Proteome of pooled sperm from adult AB wild-type zebrafish (Danio rerio) [1-395 of 4746]

Sperm were stripped by gentle abdominal pressure from anaesthetised AB wild-type zebrafish males aged one to one and a half years. The males had been kept at either 28 °C or 34 °C, and ejaculates from ten males were pooled per sample. The pooled sperm were washed in a balanced salt solution to remove seminal fluid before protein extraction. Zebrafish are external fertilisers, and their sperm carry a compact, histone-packaged nucleus and a single flagellum driven by axonemal dyneins.

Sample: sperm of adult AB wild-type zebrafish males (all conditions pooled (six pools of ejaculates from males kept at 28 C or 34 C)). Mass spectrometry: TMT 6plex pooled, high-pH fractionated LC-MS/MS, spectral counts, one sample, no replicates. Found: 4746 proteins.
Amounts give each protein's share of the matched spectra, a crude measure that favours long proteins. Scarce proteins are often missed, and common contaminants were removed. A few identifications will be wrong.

rank,symbol,protein,share (ppm)
1,hist2h2l,Histone H2B 3,10000
2,tubb5,Tubulin beta chain,8200
3,LOC570405,Histone H3-like,7600
4,tuba7l,Tubulin alpha chain,6700
5,dnah5l,"Dynein heavy chain 5, axonemal",6100
6,actba,"Actin, cytoplasmic 1",5500
7,ckba,creatine kinase,4300
8,flna,Filamin-A isoform X1,4300
9,vcp,Transitional endoplasmic reticulum ATPase,4000
10,si:ch73-368j24.11,Histone H1-like,3700
11,hsp90ab1,Heat shock protein HSP 90-beta,3600
12,dnah7,"Dynein heavy chain 7, axonemal isoform X1",3500
13,ahnak,AHNAK nucleoprotein,3200
14,tubb4b,Tubulin beta chain,3100
15,hspa8b,Heat shock cognate 70 kDa protein,3000
16,atp5f1b,ATP synthase subunit beta,3000
17,dnah10,"Dynein heavy chain 10, axonemal",2900
18,dnah6,"Dynein heavy chain 6, axonemal isoform X2",2900
19,dnah1,"Dynein heavy chain 1, axonemal",2700
20,dnah2,"Dynein heavy chain 2, axonemal isoform X1",2600
21,h2ax,Histone H2AX,2500
22,myh9a,Myosin-9,2500
23,hspa5,78 kDa glucose-regulated protein,2300
24,parp1,Poly [ADP-ribose] polymerase 1,2300
25,eef2b,Elongation factor 2b,2200
26,dnah12,"Dynein heavy chain 12, axonemal isoform X1",2100
27,atp5fa1,ATP synthase subunit alpha,2100
28,cltca,Clathrin heavy chain,2100
29,tsga10,Testis-specific gene 10 protein isoform X1,2000
30,huwe1,HECT-type E3 ubiquitin transferase,2000
31,hydin,Hydrocephalus-inducing protein homolog isoform X1,2000
32,hspd1,"60 kDa heat shock protein, mitochondrial",2000
33,tuba1b,Tubulin alpha chain,1900
34,idh2,Isocitrate dehydrogenase,1900
35,glud1b,glutamate dehydrogenase,1900
36,uba1,Ubiquitin-like modifier-activating enzyme 1,1800
37,rps27a,Ubiquitin-ribosomal protein eS31 fusion protein,1800
38,si:ch211-121a2.2,Dual specificity phosphatase 29,1800
39,actn4,Alpha-actinin-4,1700
40,hspa8,Heat shock cognate 71 kDa protein,1600
41,myh9b,Myosin-9,1600
42,LOC569982,Histone H1-like,1600
43,nnt,proton-translocating NAD(P)(+) transhydrogenase,1600
44,saxo2,Stabilizer of axonemal microtubules 2,1600
45,vdac1,Voltage-dependent anion-selective channel protein 1,1500
46,hspa9,"Stress-70 protein, mitochondrial",1500
47,tktb,transketolase,1500
48,dync1h1,Cytoplasmic dynein 1 heavy chain 1,1500
49,scinlb,Scinderin-like b,1500
50,stip1,Stress-induced-phosphoprotein 1,1400
51,ywhaba,14-3-3 protein beta/alpha-A,1400
52,flot1b,Flotillin,1400
53,apobb.2,Apolipoprotein B-100,1400
54,ehd1b,EH domain-containing protein 1,1400
55,h1-0,H1.0 linker histone,1400
56,histh1l1,Histone H1-like,1400
57,cimap1b,Ciliary microtubule associated protein 1B,1400
58,hpx,Hemopexin,1400
59,odad2,Armadillo repeat containing 4,1400
60,macroh2a2,Core histone macro-H2A,1400
61,psmd1,26S proteasome non-ATPase regulatory subunit 1,1400
62,c3a.1,Complement component c3a precursor,1400
63,apoba,Apolipoprotein B-100,1300
64,muc5.2,Mucin-2,1300
65,rab36,"RAB36, member RAS oncogene family",1300
66,psmc3,26S protease regulatory subunit 6A isoform X1,1300
67,TXN,Thioredoxin,1300
68,psmc2,26S proteasome regulatory subunit 7,1300
69,plecb,Plectin isoform X1,1300
70,cs,"Citrate synthase, mitochondrial",1300
71,clgn,Calmegin,1300
72,dpp3,Dipeptidyl peptidase 3,1200
73,aclya,ATP-citrate synthase,1200
74,h2az2a,Histone H2A.V,1200
75,gapdh-2,Glyceraldehyde-3-phosphate dehydrogenase 2,1200
76,parp3,Poly [ADP-ribose] polymerase,1200
77,vdac2,Voltage-dependent anion-selective channel protein 2,1200
78,lmnb2,Lamin-B2,1200
79,cimip2b,Ciliary microtubule inner protein 2B,1200
80,LOC100006895,Alpha-2-macroglobulin-like,1200
81,ak9,Adenylate kinase 9,1200
82,gstp1.2,Glutathione S-transferase,1200
83,cfap58,Cilia and flagella-associated protein 58,1100
84,cul9,Cullin-9,1100
85,aco2,"Aconitate hydratase, mitochondrial",1100
86,apoa2,Apolipoprotein A-II,1100
87,ppl,Periplakin,1100
88,atp1a1b,Sodium/potassium-transporting ATPase subunit alpha,1100
89,tln1,Talin-1 isoform X1,1100
90,zgc:162239,Uncharacterized protein LOC558037,1100
91,dnah9,"Dynein, axonemal, heavy chain 9",1100
92,muc5.1,"Mucin 5.1, oligomeric mucus/gel-forming",1100
93,fh,"Fumarate hydratase, mitochondrial",1100
94,odad1,Coiled-coil domain containing 114,1100
95,wu:fb14d09,"Aldehyde dehydrogenase, mitochondrial",1100
96,sptan1,"Spectrin alpha chain, non-erythrocytic 1 isoform X2",1100
97,cp,ferroxidase,1100
98,odad3,Coiled-coil domain containing 151,1100
99,psmc6,26S protease regulatory subunit 10B,1100
100,psmd2,26S proteasome non-ATPase regulatory subunit 2,1100
101,spag6,Spag6 protein,1100
102,tuba5,Tubulin alpha chain,1000
103,flnbl,Filamin-B isoform X1,1000
104,pdia7,Protein disulfide-isomerase,1000
105,pcxa,Pyruvate carboxylase,1000
106,hsp90aa1.2,Heat shock protein HSP 90-alpha,1000
107,vrk1,Serine/threonine-protein kinase VRK1,1000
108,cand1,Cullin-associated NEDD8-dissociated protein 1,1000
109,baz1b,Tyrosine-protein kinase BAZ1B,1000
110,c3a.2,Complement component C3-1,1000
111,gstm.1,glutathione transferase,1000
112,ppm1ba,Protein phosphatase 1B,1000
113,aifm1,"Apoptosis-inducing factor 1, mitochondrial isoform X1",1000
114,tekt1,Tektin,1000
115,si:dkey-108k21.10,Histone H1-like,1000
116,iqgap1,IQGAP1 protein,1000
117,si:dkey-208b23.5,Sperm-associated antigen 17 isoform X1,990
118,cfap45,Cilia- and flagella-associated protein 45,990
119,gdi2,Rab GDP dissociation inhibitor,990
120,ak1,Adenylate kinase isoenzyme 1,980
121,si:ch211-288g17.3,Chromosomal protein D1,980
122,hspa4a,"Heat shock protein 4, like",980
123,hadhab,enoyl-CoA hydratase,970
124,scinla,Scinderin like a,970
125,capn2b,Calpain-2 catalytic subunit,970
126,cct8,T-complex protein 1 subunit theta,970
127,akr1b1.2,Aldo-keto reductase family 1 member B1,970
128,eno3,Beta-enolase,970
129,slc25a12,Calcium-binding mitochondrial carrier protein Aralar1,960
130,eea1,Early endosome antigen 1,960
131,efhc2,EF-hand domain-containing family member C2,960
132,ak2,"Adenylate kinase 2, mitochondrial",960
133,cct2,T-complex protein 1 subunit beta,960
134,flot2b,Flotillin,960
135,psmc1a,"Proteasome (Prosome, macropain) 26S subunit, ATPase, 1a",950
136,kpnb3,Importin-5 isoform X1,950
137,prdx5,Peroxiredoxin-5,940
138,p4hb,Protein disulfide-isomerase,940
139,pdia3,Protein disulfide-isomerase,930
140,aars1,Alanine--tRNA ligase,920
141,pdia4,Protein disulfide-isomerase A4,920
142,me2,Malic enzyme,920
143,eef1g,Elongation factor 1-gamma,920
144,eef1a,Elongation factor 1-alpha,900
145,prdx2,Peroxiredoxin-2,900
146,ccdc39,Coiled-coil domain-containing protein 39,900
147,slc25a5,ADP/ATP translocase,900
148,cfap57,Cilia- and flagella-associated protein 57,890
149,hsp90b1,Endoplasmin,890
150,dlat,Acetyltransferase component of pyruvate dehydrogenase complex,890
151,ccdc62,Coiled-coil domain-containing protein 62,890
152,evpla,Envoplakin,890
153,tektl1,Coiled-coil domain-containing 105,880
154,parp2,Poly [ADP-ribose] polymerase,880
155,ranbp2,E3 SUMO-protein ligase RanBP2 isoform X1,880
156,taldo1,Transaldolase,880
157,mdh1aa,Malate dehydrogenase,880
158,psmc5,26S proteasome regulatory subunit 8,880
159,tcp1,T-complex protein 1 subunit alpha,870
160,nme9,Thioredoxin domain-containing protein 6 isoform X1,870
161,top2a,DNA topoisomerase 2,870
162,cfap43,Cilia- and flagella-associated protein 43,870
163,ccdc18,Coiled-coil domain-containing 18,860
164,cct4,T-complex protein 1 subunit delta,860
165,tpi1b,Triosephosphate isomerase B,860
166,hspa4b,Heat shock 70 kDa protein 4,860
167,rsph4a,Radial spoke head component 4A,850
168,pls3,Plastin-3,850
169,serpina1,"Serine proteinase inhibitor, clade A, member 1 isoform X1",850
170,ldhba,L-lactate dehydrogenase B-A chain,850
171,pgk1,Phosphoglycerate kinase,850
172,usp7,Ubiquitin carboxyl-terminal hydrolase 7,850
173,pvalb6,Parvalbumin,840
174,efcab6,EF-hand calcium-binding domain-containing protein 6,840
175,sept8a,Septin-8-A,840
176,LOC110438378,Mucin-2-like,840
177,tdrd6,Tudor domain-containing 6,820
178,septin7b,Septin,820
179,letm1,Mitochondrial proton/calcium exchanger protein,820
180,ahcy,Adenosylhomocysteinase,820
181,psma1,Proteasome subunit alpha type,810
182,mdh2,Malate dehydrogenase,810
183,actr3,Actin-related protein 3,810
184,apoa4b.2,Apolipoprotein A-IV,810
185,anxa1a,Annexin,810
186,dhx15,RNA helicase,800
187,uchl3,Ubiquitin carboxyl-terminal hydrolase,790
188,cltcb,Clathrin heavy chain,790
189,c9,Complement component C9,790
190,msh6,DNA mismatch repair protein,790
191,ndufs1,"NADH-ubiquinone oxidoreductase 75 kDa subunit, mitochondrial",790
192,itih3b.2,Inter-alpha-trypsin inhibitor heavy chain H4 isoform X1,790
193,gstr,glutathione transferase,790
194,nsfl1c,NSFL1 cofactor p47,790
195,atp2b1a,Calcium-transporting ATPase,780
196,sun2,SUN domain-containing protein 2-like,780
197,dnai2a,"Dynein, axonemal, intermediate chain 2a",780
198,pkma,Pyruvate kinase,780
199,hbba2,"Hemoglobin, beta adult 2",770
200,nars1,"Asparagine--tRNA ligase, cytoplasmic",770
201,dnm1l,Dynamin-1-like protein,770
202,smarca1,Probable global transcription activator SNF2L1,760
203,ppiab,Peptidyl-prolyl cis-trans isomerase,760
204,cfl1l,Cfl1 protein,760
205,atp5po,"ATP synthase subunit O, mitochondrial",760
206,tpd52,Tumor protein D52 isoform X1,750
207,si:dkey-28b4.8,Calcium-transporting ATPase,750
208,hmgb1b,High mobility group box 1b,750
209,cct5,T-complex protein 1 subunit epsilon,750
210,dnah3,"Dynein heavy chain 3, axonemal",750
211,prpf8,Pre-mRNA-processing factor 8,750
212,psmd3,26S proteasome non-ATPase regulatory subunit 3,750
213,acat1,"Acetyl-CoA acetyltransferase, mitochondrial",750
214,efhc1,EF-hand domain (C-terminal) containing 1,750
215,uqcrc2b,"Cytochrome b-c1 complex subunit 2, mitochondrial",750
216,vdac3,Voltage-dependent anion-selective channel protein 3,750
217,cfap210,Coiled-coil domain containing 173,750
218,fetub,Fetuin B,750
219,vclb,Metavinculin,740
220,sucla2,Succinate--CoA ligase,740
221,ces3,Carboxylic ester hydrolase,740
222,odad4,Outer dynein arm-docking complex subunit 4,740
223,uqcrc1,"Cytochrome b-c1 complex subunit 1, mitochondrial",740
224,eno1a,phosphopyruvate hydratase,740
225,atp5pd,"ATP synthase subunit d, mitochondrial",740
226,mthfd1b,"C-1-tetrahydrofolate synthase, cytoplasmic",730
227,zgc:123103,Zgc:123103,730
228,cct3,T-complex protein 1 subunit gamma,720
229,cyb5r1,NADH-cytochrome b5 reductase,720
230,hmgb2b,High mobility group box 2b,720
231,ahsg1,Alpha-2-HS-glycoprotein precursor,720
232,ccdc40,Coiled-coil domain-containing protein 40,720
233,etfb,Electron transfer flavoprotein subunit beta,720
234,pabpc1a,Polyadenylate-binding protein 1A,710
235,hadhaa,enoyl-CoA hydratase,710
236,anxa2a,Annexin,710
237,fkbp4,peptidylprolyl isomerase,700
238,npepps,Aminopeptidase,700
239,lonp1,"Lon protease homolog, mitochondrial",700
240,plg,Plasminogen,700
241,cse1l,Exportin-2,690
242,suclg1,Succinate--CoA ligase,690
243,pfn1,Profilin,690
244,ddx39ab,RNA helicase,690
245,dspa,Desmoplakin-A,690
246,cfap52,Cilia- and flagella-associated protein 52,690
247,spef2,Sperm flagellar protein 2 isoform X1,690
248,g6pd,Glucose-6-phosphate 1-dehydrogenase,690
249,ppp6r2a,"Protein phosphatase 6, regulatory subunit 2a",690
250,acsl1b,Long-chain-fatty-acid--CoA ligase,690
251,cul3a,Cullin 3a,680
252,zgc:162944,Uncharacterized protein LOC569993,680
253,capgb,"capping protein (actin filament), Gelsolin-like B",680
254,zgc:153738,IQ and AAA domain-containing protein-like,680
255,rcc2,Protein RCC2 homolog,680
256,ywhabb,14-3-3 protein beta/alpha-B,680
257,mns1,Meiosis-specific nuclear structural protein 1,680
258,actc2,"Actin, alpha cardiac muscle 1",680
259,aldh4a1,"Delta-1-pyrroline-5-carboxylate dehydrogenase, mitochondrial",680
260,apex1,DNA repair nuclease APEX1,680
261,kars1,Lysine--tRNA ligase,680
262,morc2,MORC family CW-type zinc finger 2,670
263,slc25a3b,Solute carrier family 25 member 3,670
264,cfap70,Cilia- and flagella-associated protein 70 isoform X1,670
265,serpinb14,Serpin B6,670
266,cfap65,Cilia- and flagella-associated protein 65,670
267,sod1,Superoxide dismutase [Cu-Zn],670
268,cfap44,Cilia- and flagella-associated protein 44,670
269,ywhaz,"Tyrosine 3-monooxygenase/tryptophan 5-monooxygenase activation protein, zeta polypeptide",670
270,ezrb,Ezrin,670
271,ppiaa,Peptidyl-prolyl cis-trans isomerase,670
272,fasn,Fatty acid synthase,670
273,pgam1a,Phosphoglycerate mutase,670
274,ubr4,E3 ubiquitin-protein ligase UBR4 isoform X1,660
275,hspe1,"10 kDa heat shock protein, mitochondrial isoform 1",660
276,f2,Prothrombin,660
277,amy2a,Alpha-amylase,660
278,ogdha,2-oxoglutarate dehydrogenase complex component E1,660
279,tprb,Nucleoprotein TPR,660
280,aldoaa,Fructose-bisphosphate aldolase,650
281,got2b,Aspartate aminotransferase,650
282,gpia,Glucose-6-phosphate isomerase,650
283,dnali1,Axonemal dynein light intermediate polypeptide 1,650
284,ppp2r1ba,"Protein phosphatase 2, regulatory subunit A, beta a",650
285,acaca,acetyl-CoA carboxylase,640
286,banf1,Barrier-to-autointegration factor,640
287,psmd12,26S proteasome non-ATPase regulatory subunit 12,640
288,calr3a,Calreticulin,640
289,snrnp200,Activating signal cointegrator 1 complex subunit 3,640
290,pdcd6ip,Programmed cell death 6-interacting protein isoform X1,640
291,cfap53,Cilia- and flagella-associated protein 53,630
292,eif4a1a,RNA helicase,630
293,c5,Complement C5,630
294,prep,Prolyl endopeptidase,630
295,ube2v2,Ubiquitin-conjugating enzyme E2 variant 2,630
296,mmut,"Methylmalonyl-CoA mutase, mitochondrial",630
297,psmc4,26S proteasome regulatory subunit 6B,620
298,hadhb,"Trifunctional enzyme subunit beta, mitochondrial",620
299,nup210,Nuclear pore membrane glycoprotein 210,610
300,sult2st3,Sulfotransferase,610
301,fgb,Fibrinogen beta chain,610
302,wdr76,WD repeat-containing protein 76,610
303,tufm,Elongation factor Tu,610
304,ppid,peptidylprolyl isomerase,610
305,rsph3,Radial spoke head 3,610
306,aldh9a1a,4-trimethylaminobutyraldehyde dehydrogenase A,610
307,adgb,Androglobin isoform X1,610
308,mccc2,methylcrotonoyl-CoA carboxylase,610
309,zgc:110425,Histone H1,610
310,ccdc135,Dynein regulatory complex subunit 7,610
311,phb,Prohibitin,610
312,pdhb,Pyruvate dehydrogenase E1 component subunit beta,610
313,armc3,Armadillo repeat-containing 3,610
314,cep112,Centrosomal protein 112,600
315,ddi2,Protein DDI1 homolog 2,600
316,pa2g4a,Novel protein similar to human proliferation-associated 2G4 protein (PA2G4),600
317,dldh,Dihydrolipoyl dehydrogenase,600
318,cct6a,T-complex protein 1 subunit zeta,590
319,cct7,T-complex protein 1 subunit eta,590
320,papss2a,3'-phosphoadenosine 5'-phosphosulfate synthase 2a,590
321,ppp1cb,Serine/threonine-protein phosphatase,590
322,gfpt1,glutamine--fructose-6-phosphate transaminase (isomerizing),590
323,hpf1,Histone PARylation factor 1,590
324,opa1,"Dynamin-like GTPase OPA1, mitochondrial",590
325,c3b.2,"Complement component c3b, tandem duplicate 2 isoform X1",580
326,myof,Myoferlin isoform X1,580
327,arf2a,ADP-ribosylation factor,580
328,psmd11a,26S proteasome non-ATPase regulatory subunit 11A,580
329,wdr1,WD repeat domain 1,570
330,gas8,Dynein regulatory complex subunit 4,570
331,smc3,Structural maintenance of chromosomes protein,570
332,anxa4,Annexin,570
333,aldob,Fructose-bisphosphate aldolase B,570
334,ephx1,Epoxide hydrolase,570
335,cox4i1,Cytochrome c oxidase subunit 4,560
336,si:dkeyp-50b9.1,Uncharacterized protein si:dkeyp-50b9.1 isoform X1,560
337,rps6,40S ribosomal protein S6,560
338,cops4,COP9 signalosome complex subunit 4,560
339,icn2,Protein S100,560
340,hsd17b10,3-hydroxyacyl-CoA dehydrogenase type-2,560
341,hsdl2,Hydroxysteroid dehydrogenase-like protein 2,560
342,nup205,Nuclear pore complex protein Nup205 isoform X1,560
343,brpf3a,Bromodomain and PHD finger-containing protein 3 isoform X1,560
344,tpt1,Translationally-controlled tumor protein homolog,550
345,pip4k2aa,Phosphatidylinositol 5-phosphate 4-kinase type-2 alpha,550
346,uqcrc2a,Ubiquinol-cytochrome c reductase core protein 2a,550
347,gsnb,Gelsolin,550
348,LOC100330159,Uncharacterized protein C16orf96 homolog,550
349,gatd3,"Glutamine amidotransferase-like class 1 domain-containing protein 3, mitochondrial",550
350,gcn1,EIF-2-alpha kinase activator GCN1,550
351,cfap61,Cilia- and flagella-associated protein 61 isoform X1,550
352,ppa1b,inorganic diphosphatase,550
353,ruvbl2,RuvB-like 2,550
354,anxa1b,Annexin,550
355,rpl4,Ribosomal protein L4,540
356,atl3,Atlastin 3,540
357,hat1,Histone acetyltransferase type B catalytic subunit,540
358,calm1a,Calmodulin,540
359,tpm3,Tropomyosin 3,540
360,ctnnb1,Catenin beta-1,540
361,agr2,Anterior gradient protein 2 homolog,540
362,efhb,"EF-hand domain family, member B",540
363,cap1,Adenylyl cyclase-associated protein,540
364,si:dkey-23a13.9,Histone H1-like,540
365,LOC796000,Coiled-coil domain-containing protein 171-like,540
366,ran,GTP-binding nuclear protein Ran,540
367,nudc,Nuclear migration protein nudC,540
368,etfa,Electron transfer flavoprotein subunit alpha,540
369,atp5pb,ATP synthase subunit b,540
370,dnajb13,"DnaJ (Hsp40) related, subfamily B, member 13",540
371,tbcd,Tubulin-specific chaperone D,540
372,gcat,"2-amino-3-ketobutyrate coenzyme A ligase, mitochondrial",540
373,xpo1b,"Exportin 1 (CRM1 homolog, yeast) b",530
374,iars1,isoleucine--tRNA ligase,530
375,ap2a1,AP-2 complex subunit alpha,530
376,polr2a,DNA-directed RNA polymerase subunit,530
377,eif3a,Eukaryotic translation initiation factor 3 subunit A,530
378,LOC563036,Uncharacterized protein LOC563036,530
379,aldh1l1,10-formyltetrahydrofolate dehydrogenase,530
380,anxa5b,Annexin,530
381,uba7,E1 ubiquitin-activating enzyme,530
382,gapdh,Glyceraldehyde-3-phosphate dehydrogenase,530
383,iars2,isoleucine--tRNA ligase,520
384,fgg,Fgg protein,520
385,pygb,"Alpha-1,4 glucan phosphorylase",520
386,pitrm1,"Presequence protease, mitochondrial",520
387,nme7,Nucleoside diphosphate kinase homolog 7,520
388,usp5,Ubiquitin carboxyl-terminal hydrolase,520
389,fga,Fibrinogen alpha chain,520
390,si:ch211-113a14.12,Histone H1,520
391,pdia6,Protein disulfide-isomerase A6,520
392,psmd13,26S proteasome non-ATPase regulatory subunit 13,520
393,rpn1,Dolichyl-diphosphooligosaccharide--protein glycosyltransferase subunit 1,520
394,ptgr1.1,Prostaglandin reductase 1,520
395,krt8,"Keratin, type II cytoskeletal 8",510

Histones H2B, H3-like, H2AX and H1-like rank near the top, in line with the histone-based chromatin of zebrafish sperm. Tubulins and many axonemal dynein heavy chains (DNAH5-like, DNAH7, DNAH10, DNAH6, DNAH1, DNAH2, DNAH12), together with hydin and TSGA10, reflect the flagellum, while creatine kinase and ATP synthase subunits point to the energy supply for motility. The values are each protein's share of all spectra, not absolute amounts. Spectral counting favours very large proteins such as the dynein heavy chains, and sperm collected by stripping can carry over traces of blood plasma.